# Proteins in the leaf apoplastic fluid of Arabidopsis thaliana (rows 1–328 of 1315)

The apoplast is the space outside the plant plasma membrane, made up of cell walls, intercellular spaces and xylem, and bathed in apoplastic fluid. This fluid was recovered from wild-type Arabidopsis leaves with an improved enrichment protocol that includes ATP to help keep proteasome complexes intact. The work was part of a study showing that proteasomes are present in the apoplast and help release immune-triggering fragments such as flg22 from bacterial flagellin.

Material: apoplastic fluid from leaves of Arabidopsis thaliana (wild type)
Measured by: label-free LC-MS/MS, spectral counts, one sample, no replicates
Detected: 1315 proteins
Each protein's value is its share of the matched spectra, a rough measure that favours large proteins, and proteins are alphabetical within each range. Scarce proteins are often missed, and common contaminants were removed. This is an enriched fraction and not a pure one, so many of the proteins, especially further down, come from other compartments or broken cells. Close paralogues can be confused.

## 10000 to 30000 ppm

| Gene | Protein name | Annotated in |
| --- | --- | --- |
| At1g75040 | Pathogenesis-related protein 5 | secreted and extracellular space |
| At3g08030 | Uncharacterized protein At3g08030 |  |
| BG2 | Glucan endo-1,3-beta-glucosidase, acidic isoform | endoplasmic reticulum and secreted |
| BG3 | Probable glucan endo-1,3-beta-glucosidase BG3 | endoplasmic reticulum and secreted |

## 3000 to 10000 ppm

| Symbol | Description | Annotated in |
| --- | --- | --- |
| AED1 | Aspartyl protease AED1 | secreted and extracellular space |
| AED3 | Aspartyl protease AED3 | secreted and extracellular space |
| AGAL1 | Alpha-galactosidase 1 | secreted and cell wall |
| ASPG1 | Protein ASPARTIC PROTEASE IN GUARD CELL 1 | endoplasmic reticulum |
| At1g21670 | (thale cress) hypothetical protein |  |
| At1g29660 | GDSL esterase/lipase At1g29660 | secreted and extracellular space |
| At1g32060 | Phosphoribulokinase, chloroplastic | plastid and chloroplast |
| At1g76160 | SKU5 similar 5 |  |
| At1g78830 | EP1-like glycoprotein 2 | secreted and cell wall |
| At2g14610 | Pathogenesis-related protein 1 | secreted and extracellular space |
| At3g55800 | Sedoheptulose-1,7-bisphosphatase, chloroplastic | plastid and chloroplast |
| At4g20840 | Berberine bridge enzyme-like 21 | secreted and cell wall |
| AT5G11720.1 | alpha-glucosidase |  |
| At5g13980 | Probable alpha-mannosidase At5g13980 |  |
| BCA2 | Beta carbonic anhydrase 2, chloroplastic | plastid and chloroplast |
| BGAL2 | Beta-galactosidase 2 | secreted and extracellular space |
| BGAL8 | Beta-galactosidase 8 | secreted and extracellular space |
| BXL4 | Beta-D-xylosidase 4 | secreted |
| BXL6 | Probable beta-D-xylosidase 6 | secreted and extracellular space |
| CFBP1 | Fructose-1,6-bisphosphatase 1, chloroplastic | plastid and chloroplast |
| CHI | Endochitinase CHI |  |
| CICDH | Cytosolic isocitrate dehydrogenase [NADP] | cytoplasm and cytosol |
| CPN60A1 | Chaperonin 60 subunit alpha 1, chloroplastic | plastid and chloroplast |
| CSP41B | Chloroplast stem-loop binding protein of 41 kDa b, chloroplastic | plastid and chloroplast |
| CYP20-3 | Peptidyl-prolyl cis-trans isomerase CYP20-3, chloroplastic | plastid and chloroplast |
| ENO2 | Bifunctional enolase 2/transcriptional activator | cytoplasm and cytosol |
| ENODL2 | Early nodulin-like protein 2 | cell membrane |
| FBA2 | Fructose-bisphosphate aldolase 2, chloroplastic | plastid and chloroplast |
| FOX1 | Berberine bridge enzyme-like 3 | endoplasmic reticulum and cell membrane |
| GAPA1 | Glyceraldehyde-3-phosphate dehydrogenase GAPA1, chloroplastic | plastid and chloroplast |
| GAPB | Glyceraldehyde-3-phosphate dehydrogenase GAPB, chloroplastic | plastid and chloroplast |
| GDCST | Aminomethyltransferase, mitochondrial | mitochondrion |
| GGAT1 | Glutamate--glyoxylate aminotransferase 1 | peroxisome |
| GLDP1 | Glycine dehydrogenase (decarboxylating) 1, mitochondrial | mitochondrion |
| GLN2 | Glutamine synthetase, chloroplastic/mitochondrial | plastid and chloroplast |
| GLO2 | Glycolate oxidase 2 | peroxisome |
| GLU1 | Ferredoxin-dependent glutamate synthase 1, chloroplastic/mitochondrial | plastid and chloroplast |
| HPR | Glycerate dehydrogenase HPR, peroxisomal | peroxisome |
| HSP70-1 | Heat shock 70 kDa protein 1 | cytoplasm and cytosol |
| MDH1 | Malate dehydrogenase 1, cytoplasmic | cytoplasm |
| MS1 | 5-methyltetrahydropteroyltriglutamate--homocysteine methyltransferase 1 | cytoplasm and cytosol |
| PAE3 | Pectin acetylesterase 3 | secreted and cell wall |
| PGK1 | Phosphoglycerate kinase 1, chloroplastic | plastid and chloroplast |
| PPC2 | Phosphoenolpyruvate carboxylase 2 | cytoplasm |
| PREP1 | Presequence protease 1, chloroplastic/mitochondrial | plastid and chloroplast |
| SBT1.7 | Subtilisin-like protease SBT1.7 | secreted and cell wall |
| TGG1 | Myrosinase 1 | vacuole |
| TKL-1 | Transketolase-1, chloroplastic | plastid and chloroplast |

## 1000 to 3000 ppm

| Gene | Protein name | Annotated in |
| --- | --- | --- |
| ACO1 | Aconitate hydratase 1 | cytoplasm and mitochondrion |
| ACR11 | ACT domain-containing protein ACR11 | plastid and chloroplast |
| ACT7 | Actin-7 | cytoplasm and cytoskeleton |
| ADG2 | Glucose-1-phosphate adenylyltransferase large subunit 1, chloroplastic | plastid and chloroplast |
| ADH2 | Alcohol dehydrogenase class-3 | cytoplasm |
| ADK1 | Adenosine kinase 1 |  |
| AGAL2 | Alpha-galactosidase 2 | secreted and cell wall |
| AGT1 | Serine--glyoxylate aminotransferase | peroxisome |
| AIG2B | Protein AIG2 B |  |
| ALATS | Alanine--tRNA ligase | mitochondrion and cytoplasm |
| ALDH11A3 | NADP-dependent glyceraldehyde-3-phosphate dehydrogenase | cytoplasm |
| ALDH2C4 | Aldehyde dehydrogenase family 2 member C4 | cytoplasm and cytosol |
| AMY1 | Alpha-amylase 1 | secreted and extracellular space |
| ANN1 | Annexin D1 | cytoplasm and cytosol |
| AOR | NADPH-dependent alkenal/one oxidoreductase, chloroplastic | plastid and chloroplast |
| APM1 | Aminopeptidase M1 | membrane and microsome membrane |
| APS1 | Glucose-1-phosphate adenylyltransferase small subunit, chloroplastic | plastid and chloroplast |
| APX1 | L-ascorbate peroxidase 1, cytosolic | cytoplasm |
| ASD1 | Alpha-L-arabinofuranosidase 1 | secreted and extracellular space |
| ASP5 | Aspartate aminotransferase, chloroplastic | plastid and chloroplast |
| AT1G03220.1 | secreted aspartic protease 2 |  |
| At1g03680 | Thioredoxin M1, chloroplastic | plastid and chloroplast |
| At1g09310 | SVB-like |  |
| At1g23190 | Probable phosphoglucomutase, cytoplasmic 1 | cytoplasm |
| At1g29670 | GDSL esterase/lipase At1g29670 | secreted |
| At1g53240 | Malate dehydrogenase 1, mitochondrial | mitochondrion |
| At1g57720 | Probable elongation factor 1-gamma 2 |  |
| At1g70730 | Probable phosphoglucomutase, cytoplasmic 2 | cytoplasm |
| At1g79720 | (thale cress) hypothetical protein |  |
| At2g10940 | At2g10940/F15K19.1 |  |
| At2g20420 | Succinate--CoA ligase [ADP-forming] subunit beta, mitochondrial | mitochondrion |
| At2g37660 | Uncharacterized protein At2g37660, chloroplastic | plastid and chloroplast |
| At2g43590 | Endochitinase At2g43590 |  |
| At2g43620 | Endochitinase At2g43620 |  |
| At3g05180 | GDSL esterase/lipase At3g05180 | secreted |
| At3g05730 | Defensin-like protein 205 | secreted |
| At3g15360 | Thioredoxin M4, chloroplastic | plastid and chloroplast |
| At3g26380 | Alpha-galactosidase |  |
| At3g26450 | Major latex protein, putative |  |
| At3g26720 | Alpha-mannosidase At3g26720 |  |
| At3g56060 | Glucose-methanol-choline oxidoreductase N-terminal domain-containing protein |  |
| At3g58610 | Ketol-acid reductoisomerase, chloroplastic | plastid and chloroplast |
| At4g18250 | receptor serine/threonine kinase, putative |  |
| At4g20830 | Berberine bridge enzyme-like 19 | secreted and cell wall |
| At4g23670 | Bet v I/Major latex protein domain-containing protein |  |
| At4g25900 | glucose-6-phosphate 1-epimerase |  |
| At4g34480 | Glucan endo-1,3-beta-glucosidase 7 | secreted and cell wall |
| At4g36945 | PI-PLC X domain-containing protein At5g67130 |  |
| At5g02240 | Uncharacterized protein At5g02240 |  |
| At5g07830 | Heparanase-like protein 1 | lysosome and secreted |
| At5g12950 | Proline-tRNA ligase (DUF1680) |  |
| At5g34940 | Heparanase-like protein 3 | lysosome and secreted |
| AT5G36700.1 | 2-phosphoglycolate phosphatase 1 |  |
| At5g55450 | (thale cress) hypothetical protein |  |
| At5g57330 | glucose-6-phosphate 1-epimerase |  |
| BAS1 | 2-Cys peroxiredoxin BAS1, chloroplastic | plastid and chloroplast |
| BCA1 | Beta carbonic anhydrase 1, chloroplastic | plastid and chloroplast |
| BCB | Blue copper protein | cell membrane |
| BXL5 | Probable beta-D-xylosidase 5 | secreted and extracellular space |
| BXL7 | Probable beta-D-xylosidase 7 | secreted and extracellular space |
| CAD9 | Probable cinnamyl alcohol dehydrogenase 9 |  |
| CAT2 | Catalase-2 | cytoplasm and cytosol |
| CAT3 | Catalase-3 | peroxisome |
| CBBY | CBBY-like protein | plastid and chloroplast |
| CORI3 | Cystine lyase CORI3 |  |
| CP12-1 | Calvin cycle protein CP12-1, chloroplastic | plastid and chloroplast |
| CP12-2 | Calvin cycle protein CP12-2, chloroplastic | plastid and chloroplast |
| CPN20 | 20 kDa chaperonin, chloroplastic | plastid and chloroplast |
| CPN60B1 | Chaperonin 60 subunit beta 1, chloroplastic | plastid and chloroplast |
| CPX1 | Coproporphyrinogen-III oxidase 1, chloroplastic | plastid and chloroplast |
| CRK9 | Putative cysteine-rich receptor-like protein kinase 9 | secreted |
| CRSP | CO(2)-response secreted protease | secreted and cell wall |
| CSD2 | Superoxide dismutase [Cu-Zn] 2, chloroplastic | plastid and chloroplast |
| CSP41A | Chloroplast stem-loop binding protein of 41 kDa a, chloroplastic | plastid and chloroplast |
| CTIMC | Triosephosphate isomerase, cytosolic | cytoplasm and mitochondrion |
| CYCLASE1 | Cyclase-like protein 1 | secreted and extracellular space |
| CYP19-1 | Peptidyl-prolyl cis-trans isomerase CYP19-1 | cytoplasm |
| CYS4 | Cysteine proteinase inhibitor 4 | secreted |
| CYS5 | Cysteine proteinase inhibitor 5 | secreted |
| DAP | LL-diaminopimelate aminotransferase, chloroplastic | plastid and chloroplast |
| DHAR1 | Glutathione S-transferase DHAR1, mitochondrial | mitochondrion and cytoplasm |
| DHAR3 | Glutathione S-transferase DHAR3, chloroplastic | plastid and chloroplast |
| DRT112 | Plastocyanin major isoform, chloroplastic | plastid and chloroplast |
| EBM | Mannosylglycoprotein endo-beta-mannosidase |  |
| EMB2360 | Glutathione reductase, chloroplastic | plastid and chloroplast |
| ENODL19 | Early nodulin-like protein 19 |  |
| ESM1 | GDSL esterase/lipase ESM1 | secreted |
| EXLA1 | Expansin-like A1 | membrane |
| FAD-OXR | Berberine bridge enzyme-like 22 | secreted and cell wall |
| FBA1 | Fructose-bisphosphate aldolase 1, chloroplastic | plastid and chloroplast |
| FBA5 | Fructose-bisphosphate aldolase 5, cytosolic | cytoplasm and cytosol |
| FBA8 | Fructose-bisphosphate aldolase 8, cytosolic | cytoplasm and cytosol |
| FLA1 | Fasciclin-like arabinogalactan protein 1 | secreted and extracellular space |
| FLA8 | Fasciclin-like arabinogalactan protein 8 | cell membrane |
| FSD1 | Superoxide dismutase [Fe] 1, chloroplastic | cell membrane and plastid |
| FUC95A | Alpha-L-fucosidase 2 | secreted and extracellular space |
| GAD2 | Glutamate decarboxylase 2 |  |
| GAPC1 | Glyceraldehyde-3-phosphate dehydrogenase GAPC1, cytosolic | cytoplasm and nucleus |
| GDH1 | Glycine cleavage system H protein 1, mitochondrial | mitochondrion |
| GDPDL1 | Glycerophosphodiester phosphodiesterase GDPDL1 | cell membrane |
| GDPDL3 | Glycerophosphodiester phosphodiesterase GDPDL3 | cell membrane |
| GEP | Probable glutamyl endopeptidase, chloroplastic | plastid and chloroplast |
| GER3 | Germin-like protein subfamily 3 member 3 | secreted and extracellular space |
| GLN1-2 | Glutamine synthetase cytosolic isozyme 1-2 | cytoplasm |
| GLO1 | Glycolate oxidase 1 | peroxisome |
| GLX1 | Lactoylglutathione lyase GLX1 |  |
| GRF1 | 14-3-3-like protein GF14 chi | nucleus and cytoplasm |
| GSA2 | Glutamate-1-semialdehyde 2,1-aminomutase 2, chloroplastic | plastid and chloroplast |
| GSTF2 | Glutathione S-transferase F2 | cytoplasm and cytosol |
| GSTF7 | Glutathione S-transferase F7 | cytoplasm and cytosol |
| GSTF8 | Glutathione S-transferase F8, chloroplastic | plastid and chloroplast |
| GSTF9 | Glutathione S-transferase F9 | cytoplasm and cytosol |
| GSTL3 | Glutathione S-transferase L3 | cytoplasm and cytosol |
| GSTU19 | Glutathione S-transferase U19 | cytoplasm and cytosol |
| HEMC | Porphobilinogen deaminase, chloroplastic | plastid and chloroplast |
| HEME2 | Uroporphyrinogen decarboxylase 2, chloroplastic | plastid and chloroplast |
| HSP70-3 | Heat shock 70 kDa protein 3 | cytoplasm and nucleus |
| HSP70-6 | Heat shock 70 kDa protein 6, chloroplastic | plastid and chloroplast |
| HSP90-3 | Heat shock protein 90-3 | cytoplasm |
| ISPG | 4-hydroxy-3-methylbut-2-en-1-yl diphosphate synthase (ferredoxin), chloroplastic | plastid and chloroplast |
| KTI5 | Kunitz trypsin inhibitor 5 | endoplasmic reticulum |
| LAP1 | Leucine aminopeptidase 1 | cytoplasm |
| LFNR1 | Ferredoxin--NADP reductase, leaf isozyme 1, chloroplastic | plastid and chloroplast |
| LFNR2 | Ferredoxin--NADP reductase, leaf isozyme 2, chloroplastic | plastid and chloroplast |
| LOS1 | Elongation factor 2 | cytoplasm |
| LPD1 | Dihydrolipoyl dehydrogenase 1, mitochondrial | mitochondrion |
| LTPG13 | Non-specific lipid transfer protein GPI-anchored 13 | cell membrane |
| MDAR1 | Monodehydroascorbate reductase 1, peroxisomal | peroxisome |
| MDAR5 | Monodehydroascorbate reductase, chloroplastic/mitochondrial | plastid and chloroplast |
| MPA1 | Puromycin-sensitive aminopeptidase |  |
| MTHFR1 | Methylenetetrahydrofolate reductase (NADH) 1 |  |
| NADP-ME2 | NADP-dependent malic enzyme 2 | cytoplasm |
| NAGLU | Alpha-N-acetylglucosaminidase |  |
| NCER2 | Neutral ceramidase 2 | secreted and endoplasmic reticulum |
| NDK1 | Nucleoside diphosphate kinase 1 | peroxisome and nucleus |
| NIR1 | Ferredoxin--nitrite reductase, chloroplastic | plastid and chloroplast |
| NIT1 | Nitrilase 1 |  |
| OASA1 | Cysteine synthase 1 | cytoplasm |
| OASB | Cysteine synthase, chloroplastic/chromoplastic | plastid and chloroplast |
| OOP | Organellar oligopeptidase A, chloroplastic/mitochondrial | mitochondrion and plastid |
| PAP26 | Bifunctional purple acid phosphatase 26 | vacuole |
| PATL1 | Patellin-1 | membrane and cytoplasm |
| PCAP1 | Plasma membrane-associated cation-binding protein 1 | cell membrane and cytoplasm |
| PDIL1-1 | Protein disulfide isomerase-like 1-1 | endoplasmic reticulum and vacuole |
| PER34 | Peroxidase 34 | secreted and vacuole |
| PER51 | Peroxidase 51 | secreted |
| PETs | Polyprotein of EF-Ts, chloroplastic | plastid and chloroplast |
| PGM1 | 2,3-bisphosphoglycerate-independent phosphoglycerate mutase 1 | cytoplasm |
| PGMP | Phosphoglucomutase, chloroplastic | plastid and chloroplast |
| PHS2 | Alpha-glucan phosphorylase 2, cytosolic | cytoplasm |
| PME44 | Probable pectinesterase/pectinesterase inhibitor 44 | secreted and cell wall |
| PME51 | Probable pectinesterase/pectinesterase inhibitor 51 | secreted and cell wall |
| PPA6 | Soluble inorganic pyrophosphatase 6, chloroplastic | plastid and chloroplast |
| PSBP1 | Oxygen-evolving enhancer protein 2-1, chloroplastic | plastid and chloroplast |
| PURA | Adenylosuccinate synthetase, chloroplastic | plastid and chloroplast |
| RBCS-3B | Ribulose bisphosphate carboxylase small subunit 3B, chloroplastic | plastid and chloroplast |
| RCA | Ribulose bisphosphate carboxylase/oxygenase activase, chloroplastic | plastid and chloroplast |
| RD21A | Cysteine proteinase RD21A | vacuole and Golgi |
| RPI3 | Probable ribose-5-phosphate isomerase 3, chloroplastic | plastid and chloroplast |
| RUB1 | Ubiquitin-NEDD8-like protein RUB1 | cytoplasm and nucleus |
| SAHH1 | Adenosylhomocysteinase 1 |  |
| SBT1.4 | Subtilisin-like protease SBT1.4 | secreted |
| SCPL20 | Serine carboxypeptidase-like 20 | secreted |
| SCPL35 | Serine carboxypeptidase-like 35 | secreted |
| SCPL42 | Serine carboxypeptidase-like 42 | secreted |
| SCPL51 | Serine carboxypeptidase-like 51 | secreted |
| SHM1 | Serine hydroxymethyltransferase 1, mitochondrial | mitochondrion and cytoplasm |
| SHM4 | Serine hydroxymethyltransferase 4 | cytoplasm |
| TBL37 | Protein trichome birefringence-like 37 | membrane |
| TGG2 | Myrosinase 2 |  |
| THFS | Formate--tetrahydrofolate ligase |  |
| TMK3 | Receptor-like kinase TMK3 | membrane |
| TRX3 | Thioredoxin H3 | cytoplasm |
| UGP2 | UTP--glucose-1-phosphate uridylyltransferase 2 | cytoplasm |
| XTH24 | Xyloglucan endotransglucosylase/hydrolase protein 24 | secreted and cell wall |
| XTH7 | Probable xyloglucan endotransglucosylase/hydrolase protein 7 | secreted and cell wall |
| XYN5 | Endo-1,4-beta-xylanase 5 |  |

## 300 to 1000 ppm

| Gene | Name | Annotated in |
| --- | --- | --- |
| ACLA-3 | ATP-citrate synthase alpha chain protein 3 | cytoplasm and cytosol |
| ACLB-1 | ATP-citrate synthase beta chain protein 1 | cytoplasm and cytosol |
| AER | NADPH-dependent oxidoreductase 2-alkenal reductase | cytoplasm and nucleus |
| ALAAT1 | Alanine aminotransferase 1, mitochondrial | mitochondrion |
| ALDH10A8 | Aminoaldehyde dehydrogenase ALDH10A8, chloroplastic | cytoplasm and plastid |
| ALEU | Thiol protease aleurain | vacuole |
| ASP2 | Aspartate aminotransferase, cytoplasmic isozyme 1 | cytoplasm |
| At1g02360 | Glycoside hydrolase family 19 catalytic domain-containing protein |  |
| At1g04420 | Aldo/keto reducatase family protein |  |
| At1g07940 | Elongation factor 1-alpha |  |
| At1g21680 | DPP6 N-terminal domain-like protein |  |
| At1g49740 | (thale cress) hypothetical protein |  |
| At1g56190 | Phosphoglycerate kinase 2, chloroplastic | plastid and chloroplast |
| At1g74260 | Probable phosphoribosylformylglycinamidine synthase, chloroplastic/mitochondrial | plastid and chloroplast |
| At1g78820 | EP1-like glycoprotein 1 | secreted and cell wall |
| At2g04690 | Pyridoxamine 5'-phosphate oxidase family protein |  |
| At2g15220 | Plant basic secretory protein (BSP) family protein |  |
| At3g16530 | Lectin-like protein At3g16530 | secreted and extracellular space |
| At3g23600 | Dienelactone hydrolase domain-containing protein |  |
| At3g24170 | Glutathione reductase, cytosolic | cytoplasm |
| At3g48460 | GDSL esterase/lipase At3g48460 | secreted |
| At3g52990 | Pyruvate kinase |  |
| At3g53980 | (thale cress) hypothetical protein |  |
| At4g10300 | (S)-ureidoglycine aminohydrolase cupin domain-containing protein |  |
| At4g18440 | Adenylosuccinate lyase |  |
| At4g31140 | Glucan endo-1,3-beta-glucosidase 5 | cell membrane |
| At4g36195 | Prolyl carboxypeptidase like protein |  |
| At5g04885 | Uncharacterized protein At5g04885 |  |
| At5g58090 | Glucan endo-1,3-beta-glucosidase 6 | cell membrane |
| At5g58330 | Malate dehydrogenase [NADP], chloroplastic | plastid and chloroplast |
| At5g59680 | Probable LRR receptor-like serine/threonine-protein kinase At5g59680 | membrane |
| At5g67130 | PI-PLC X domain-containing protein At5g67130 | cell membrane |
| BFRUCT4 | Acid beta-fructofuranosidase 4, vacuolar | vacuole and endoplasmic reticulum |
| BGLU40 | Beta-glucosidase 40 |  |
| BIP2 | Heat shock 70 kDa protein BIP2 | endoplasmic reticulum and nucleus |
| CDC48A | Cell division control protein 48 homolog A | nucleus and cytoplasm |
| COR15B | Protein COLD-REGULATED 15B, chloroplastic | plastid and chloroplast |
| CP31A | 31 kDa ribonucleoprotein, chloroplastic | plastid and chloroplast |
| CPEFG | Elongation factor G, chloroplastic | plastid and chloroplast |
| CRRSP55 | Cysteine-rich repeat secretory protein 55 | secreted |
| CSD1 | Superoxide dismutase [Cu-Zn] 1 | cytoplasm and cytosol |
| CYFBP | Fructose-1,6-bisphosphatase, cytosolic | cytoplasm and nucleus |
| CYP38 | Peptidyl-prolyl cis-trans isomerase CYP38, chloroplastic | plastid and chloroplast |
| DHAD | Dihydroxy-acid dehydratase, chloroplastic | plastid and chloroplast |
| DHQS | 3-dehydroquinate synthase, chloroplastic | plastid and chloroplast |
| DPE2 | 4-alpha-glucanotransferase DPE2 | cytoplasm and cytosol |
| DXR | 1-deoxy-D-xylulose 5-phosphate reductoisomerase, chloroplastic | plastid and chloroplast |
| EP3 | Endochitinase EP3 |  |
| FBA6 | Fructose-bisphosphate aldolase 6, cytosolic | cytoplasm and cytosol |
| FDH1 | Formate dehydrogenase, chloroplastic/mitochondrial | mitochondrion and plastid |
| FLA2 | Fasciclin-like arabinogalactan protein 2 | cell membrane |
| FUC1 | Alpha-L-fucosidase 1 | secreted and extracellular space |
| GAPA2 | Glyceraldehyde-3-phosphate dehydrogenase GAPA2, chloroplastic | plastid and chloroplast |
| GDH3 | Glycine cleavage system H protein 3, mitochondrial | mitochondrion |
| GGAT2 | Glutamate--glyoxylate aminotransferase 2 | peroxisome |
| GGH2 | Gamma-glutamyl hydrolase 2 | vacuole and secreted |
| GLDP2 | Glycine dehydrogenase (decarboxylating) 2, mitochondrial | mitochondrion |
| GLYK | D-glycerate 3-kinase, chloroplastic | plastid and chloroplast |
| GRF2 | 14-3-3-like protein GF14 omega | nucleus and cytoplasm |
| GRF3 | 14-3-3-like protein GF14 psi | cytoplasm and nucleus |
| GRF6 | 14-3-3-like protein G-BOX factor 14 lambda | nucleus and cell membrane |
| GSTF10 | Glutathione S-transferase F10 | cytoplasm and cytosol |
| GWD1 | Alpha-glucan water dikinase 1, chloroplastic | plastid and chloroplast |
| HEME1 | Uroporphyrinogen decarboxylase 1, chloroplastic | plastid and chloroplast |
| LEC | Lectin-like protein LEC | secreted and extracellular space |
| METK4 | S-adenosylmethionine synthase 4 | cytoplasm |
| ML3 | MD-2-related lipid-recognition protein 3 | vacuole and endoplasmic reticulum |
| MLP43 | MLP-like protein 43 |  |
| MP3 | Probable steroid-binding protein 3 | nucleus |
| MS2 | 5-methyltetrahydropteroyltriglutamate--homocysteine methyltransferase 2 | cytoplasm and cytosol |
| PDF1.3 | Defensin-like protein 14 | secreted |
| PDX13 | Pyridoxal 5'-phosphate synthase subunit PDX1.3 | cytoplasm and cell membrane |
| PER3 | Peroxidase 3 | secreted |
| PGD1 | 6-phosphogluconate dehydrogenase, decarboxylating 1, chloroplastic | plastid and chloroplast |
| PGI1 | Glucose-6-phosphate isomerase 1, chloroplastic | plastid and chloroplast |
| PGK3 | Phosphoglycerate kinase 3, cytosolic | cytoplasm |
| PHS1 | Alpha-glucan phosphorylase 1 | plastid and chloroplast |
| PLDALPHA1 | Phospholipase D alpha 1 | cytoplasm and cell membrane |
| PMDH2 | Malate dehydrogenase 2, peroxisomal | peroxisome |
| PME12 | Probable pectinesterase/pectinesterase inhibitor 12 | secreted and cell wall |
| PPC1 | Phosphoenolpyruvate carboxylase 1 | cytoplasm |
| PRF2 | Profilin-2 | cytoplasm and cytoskeleton |
| PRXIIE | Peroxiredoxin-2E, chloroplastic | plastid and chloroplast |
| PSBO1 | Oxygen-evolving enhancer protein 1-1, chloroplastic | plastid and chloroplast |
| RD29A | Low-temperature-induced 78 kDa protein | cytoplasm |
| RGP2 | UDP-arabinopyranose mutase 2 | cytoplasm and cytosol |
| RPE | Ribulose-5-phosphate-3-epimerase, chloroplastic | plastid and chloroplast |
| RRF | Ribosome-recycling factor, chloroplastic | plastid and chloroplast |
| SBT4.11 | Subtilisin-like protease SBT4.11 | secreted |
| SCPL48 | Serine carboxypeptidase-like 48 | secreted |
| SIR | Assimilatory sulfite reductase (ferredoxin), chloroplastic | plastid and chloroplast |
| SKU5 | Monocopper oxidase-like protein SKU5 | secreted and cell wall |
| TBL15 | Protein trichome birefringence-like 15 | membrane |
| TCTP1 | Translationally-controlled tumor protein 1 | cytoplasm and cytosol |
| TIM | Triosephosphate isomerase, chloroplastic | plastid and chloroplast |
| TPP2 | Tripeptidyl-peptidase 2 |  |
| VHA-A | V-type proton ATPase catalytic subunit A | vacuole |
| XTH6 | Probable xyloglucan endotransglucosylase/hydrolase protein 6 | secreted and cell wall |
| XYL1 | Alpha-xylosidase 1 | secreted and cell wall |

Secreted defense and cell-wall enzymes rank high, including acidic beta-1,3-glucanases, pathogenesis-related proteins PR5 and PR1, an endochitinase, aspartyl proteases, the subtilase SBT1.7, beta-galactosidases and beta-xylosidases. Chloroplast stromal proteins such as Rubisco, transketolase and Calvin-cycle enzymes also rank high. The authors also detected Rubisco in the fluid, but its origin is not understood, and these proteins may partly reflect carryover from broken cells, so their presence does not mean they are apoplastic. The values are shares of the total signal, not amounts. A core proteasome subunit, PBD2, is detected at low abundance.